## Bos taurus Integrin-linked kinase-associated serine/threonine phosphatase 2C (ILKAP)

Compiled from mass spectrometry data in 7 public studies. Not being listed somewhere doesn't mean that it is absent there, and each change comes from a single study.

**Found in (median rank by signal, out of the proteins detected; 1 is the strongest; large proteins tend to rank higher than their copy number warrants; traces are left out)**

- arcuate nucleus: no. 1900 of 4300 (1 study)
- MDBK cells: no. 1900 of 3100 (1 study)
- granulosa cells: no. 2200 of 4100 (1 study)
- MDBK cells (Bos taurus with Caprine alphaherpesvirus 1): no. 2000 of 3100 (1 study)
- anterior pituitary: no. 2200 of 3800 (1 study)
- kidney: no. 3100 of 5200 (1 study)
- testis: no. 2900 of 4400 (1 study)

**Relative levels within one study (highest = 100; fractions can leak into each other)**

- ovarian cortex decellularized extracellular matrix 100, ovarian medulla decellularized extracellular matrix 69, endometrium decellularized extracellular matrix 62, oviduct decellularized extracellular matrix 44